== HTZ1 – Histone H2A.Z, Candida albicans ==

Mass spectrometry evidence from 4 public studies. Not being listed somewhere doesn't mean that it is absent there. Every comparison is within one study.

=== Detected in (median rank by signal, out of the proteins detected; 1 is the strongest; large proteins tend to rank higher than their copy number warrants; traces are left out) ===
cultured cells	#750 of 3600 (3 studies, 180 to 1100)
bone marrow-derived macrophages (Mus musculus with Candida albicans)	#4900 of 9300 (1 study)

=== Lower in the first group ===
Spider medium vs YNB minimal medium — Candida albicans SC5314 cells — 2.7× (n=4)